msp-32 (Major sperm protein 32), Caenorhabditis elegans

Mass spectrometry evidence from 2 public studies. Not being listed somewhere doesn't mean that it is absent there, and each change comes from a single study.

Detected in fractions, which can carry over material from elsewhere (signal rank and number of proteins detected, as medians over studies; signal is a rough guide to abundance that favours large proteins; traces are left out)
* whole-animal lysate, soluble fraction	rank 83 of 4000 (1 study)
* whole-animal lysate, insoluble fraction	rank 540 of 2700 (1 study)

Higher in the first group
* added Sip1 vs no added chaperone — insoluble fraction of lysate from non-synchronized hsp-17 deletion Caenorhabditis elegans heated at 37 °C — 1.6-fold (n=4)

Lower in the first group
* vhl-1(ok161) mutant vs wild type — young adult Caenorhabditis elegans worms — 1.9-fold (n=3)